# GRB14 – Growth factor receptor-bound protein 14 in Homo sapiens

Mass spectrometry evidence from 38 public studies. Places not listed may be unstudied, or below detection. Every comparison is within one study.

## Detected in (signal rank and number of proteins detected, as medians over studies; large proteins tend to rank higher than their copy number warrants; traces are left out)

* granulosa cells	#1400 of 4600 (3 studies, 930 to 2100)
* umbilical vein endothelial cells	#2700 of 6500 (1 study)
* exocrine pancreas	#3000 of 6700 (1 study)
* primary hepatocytes	#2700 of 5400 (2 studies, 2500 to 2900)
* hepatocytes	#2100 of 3000 (1 study)
* hCMEC/D3 cells	#2300 of 3200 (1 study)
* pancreas	#3300 of 6200 (3 studies, 1100 to 3800)
* kidney cortex	#3300 of 6200 (1 study)
* A549 cells	#3800 of 7900 (2 studies, 2900 to 4800)
* heart	#2900 of 4200 (1 study)
* liver	#3200 of 5200 (10 studies, middle half 2900 to 3700)
* kidney tubules	#3100 of 5000 (1 study)
* renal proximal tubular epithelial cells (Homo sapiens with BK polyomavirus)	#4000 of 7500 (1 study)
* renal proximal tubular epithelial cells	#4100 of 7500 (1 study)
* pancreatic islets	#4700 of 6900 (1 study)
* Huh7 cells	#5600 of 9800 (3 studies, 5000 to 6400)
* kidney endothelial cells	#5400 of 8500 (1 study)
* cardiac endothelial cells	#5400 of 8400 (1 study)
* brain endothelial cells	#5900 of 8500 (1 study)

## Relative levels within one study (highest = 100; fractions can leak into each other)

* MCF7 cells 100, HCC1569 cells 60, HCC1187 cells 49, HCC1937 cells 47, down to HCC1954 cells 35
* HCC1419 cells 100, CAL-51 cells 90, MCF7 cells 57, HCC38 cells 54, down to MDA-MB-157 cells 23

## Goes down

* human KOLF2.1J iPSCs differentiated into neurons in culture | day 3 of neuronal differentiation vs undifferentiated iPSCs | quantified only in day 0 (n=5)
* liver tissue from patients with hepatocellular carcinoma | hepatocellular carcinoma tumor vs adjacent non-tumor tissue | 2× (n=124)
* early-stage non-small cell lung cancer tumours | squamous cell carcinoma vs adenocarcinoma | 1.6× (n=32)
* human NCI-H1944 lung adenocarcinoma cells | IFN-γ (48 h) vs no IFN-γ, both with PTP4A1 siRNA | 1.4× (n=3)
* in vitro differentiated human SGBS adipocytes | 10 µM TBBPA vs DMSO (8 days) | quantified only in DMSO 8 days (n=4)
* human SH-SY5Y neuroblastoma cells | differentiation for 10 days vs undifferentiated, wild type | 2.4× (n=3)

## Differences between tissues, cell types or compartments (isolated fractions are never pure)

* Homo sapiens | islets vs exocrine tissue, non-pregnant | 1.9× lower (n=6)